# pitpnaa – Phosphatidylinositol transfer protein alpha isoform, Danio rerio

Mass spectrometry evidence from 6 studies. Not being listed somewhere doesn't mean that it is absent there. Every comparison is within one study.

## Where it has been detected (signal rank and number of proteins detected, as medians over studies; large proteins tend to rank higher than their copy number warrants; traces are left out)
- PAC2 cells; #1200 of 6400 (1 study)
- sperm; #1400 of 4700 (1 study)
- larval trunk; #1500 of 5700 (1 study)
- eye; #1300 of 2700 (1 study)
- endothelial cells; #1300 of 2000 (1 study)
- ventricle; #2700 of 5000 (1 study)
- atrium; #3000 of 5300 (1 study)

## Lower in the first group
- day 28 (late stationary phase) vs day 4 (early exponential phase), in zebrafish PAC2 embryonic cell line cultured cells: 2x (n=3)
- day 18 (early stationary phase) vs day 7 (mid-exponential phase), in zebrafish PAC2 embryonic cell line cultured cells: 1.6x (n=3)